== G1U5N7 (RRM domain-containing protein), Oryctolagus cuniculus ==

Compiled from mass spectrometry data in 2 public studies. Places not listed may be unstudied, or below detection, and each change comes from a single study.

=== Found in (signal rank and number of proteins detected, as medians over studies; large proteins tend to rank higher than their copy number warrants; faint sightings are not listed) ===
  liver (Oryctolagus cuniculus with Rabbit haemorrhagic disease virus) [#330 of 1200 (1 study)]
  liver [#320 of 1100 (1 study)]
  heart left ventricle [#990 of 4300 (1 study)]